== CCNB3, G2/mitotic-specific cyclin-B3, Homo sapiens ==

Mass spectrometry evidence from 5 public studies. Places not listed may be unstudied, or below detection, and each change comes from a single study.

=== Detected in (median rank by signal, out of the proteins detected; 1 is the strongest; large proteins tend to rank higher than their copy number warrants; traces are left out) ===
hCMEC/D3 cells; #1400 of 3200 (1 study)
HFFF-TERT fibroblasts (Homo sapiens with Human betaherpesvirus 5); #4200 of 6200 (1 study)
BT-20 cells; #5500 of 8100 (1 study)

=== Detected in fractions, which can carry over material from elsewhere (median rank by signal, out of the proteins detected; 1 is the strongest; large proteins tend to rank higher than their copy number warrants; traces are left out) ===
HEK293 cells, mitochondria; #890 of 3400 (1 study)

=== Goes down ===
colon tissue from colorectal cancer patients | colorectal cancer tumor vs adjacent normal tissue | 1.5× (n=45)